Cyclin-dependent kinase 18 (Cdk18) in Rattus norvegicus

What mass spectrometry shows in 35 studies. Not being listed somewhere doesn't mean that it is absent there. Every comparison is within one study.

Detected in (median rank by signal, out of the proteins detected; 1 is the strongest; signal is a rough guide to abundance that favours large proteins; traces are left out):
oligodendrocyte precursor cells	#310 of 3400 (1 study)
medial amygdala	#770 of 4500 (1 study)
trigeminal ganglion	#1100 of 4800 (1 study)
cerebellar white matter	#1100 of 4900 (1 study)
INS-1E cells	#1800 of 10000 (1 study)
PC12 cells	#1100 of 3600 (3 studies, 440 to 1800)
spinal cord	#1500 of 5500 (4 studies, 1300 to 3400)
cultured neuronal cells	#1600 of 6300 (1 study)
lateral septum	#1300 of 3800 (1 study)
heart primordium	#1900 of 7200 (1 study)
hippocampus	#1800 of 5600 (5 studies, 640 to 4400)
frontal cortex	#1900 of 5800 (2 studies, 1400 to 2500)
INS-1 cells	#1900 of 5000 (1 study)
primitive heart tube	#2300 of 7100 (1 study)
nucleus accumbens	#2100 of 5900 (2 studies, 1300 to 2900)
medial prefrontal cortex	#2000 of 4500 (1 study)
prostate	#2000 of 3900 (1 study)
INS-1 832/13 cells	#1900 of 3200 (1 study)
kidney	#3100 of 7600 (2 studies, 2700 to 3400)
brain	#2200 of 3400 (4 studies, 1900 to 2700)
neocortex	#2200 of 3300 (1 study)
cerebellum molecular layer	#2800 of 5100 (1 study)
kidney tubules	#3700 of 5900 (1 study)
cardiomyocytes	#3700 of 5500 (1 study)
neurointermediate lobe of pituitary	#4700 of 7800 (1 study)

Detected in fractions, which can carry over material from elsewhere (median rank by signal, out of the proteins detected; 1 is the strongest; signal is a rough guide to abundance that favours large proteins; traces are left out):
frontal cortex, synaptosomes	#1100 of 6700 (1 study)
INS-1E cells, nucleus	#1900 of 9300 (1 study)
INS-1E cells, cytoplasm	#1900 of 6800 (1 study)
INS-1E cells, membranes	#2300 of 9300 (1 study)

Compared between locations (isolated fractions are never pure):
cytoplasm vs total lysate — Rattus norvegicus INS-1E cells — 1.5× lower (n=3)
membrane fraction vs total lysate — Rattus norvegicus INS-1E cells — 1.8× lower (n=3)